Title: cluh, Clustered mitochondria protein homolog, Danio rerio

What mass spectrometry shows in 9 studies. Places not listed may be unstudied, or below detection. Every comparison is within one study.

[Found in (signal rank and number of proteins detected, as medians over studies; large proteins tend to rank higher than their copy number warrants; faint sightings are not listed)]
- PAC2 cells: no. 1300 of 6400 (1 study)
- embryo: no. 1200 of 5700 (2 studies, 1100 to 1400)
- gastrointestinal tract: no. 820 of 1700 (1 study)
- larval trunk: no. 1600 of 5700 (1 study)
- retina: no. 880 of 1300 (1 study)
- liver: no. 1900 of 5200 (1 study)
- sperm: no. 2900 of 4700 (1 study)
- larva: no. 3400 of 6000 (1 study)

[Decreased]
- zebrafish PAC2 embryonic cell line cultured cells; day 14 (stationary phase) vs day 8 (exponential phase): 2.6-fold (n=4)
- zebrafish PAC2 embryonic cell line cultured cells; day 28 (late stationary phase) vs day 4 (early exponential phase): 3.5-fold (n=3)
- zebrafish PAC2 embryonic cell line cultured cells; day 18 (early stationary phase) vs day 7 (mid-exponential phase): 3.5-fold (n=3)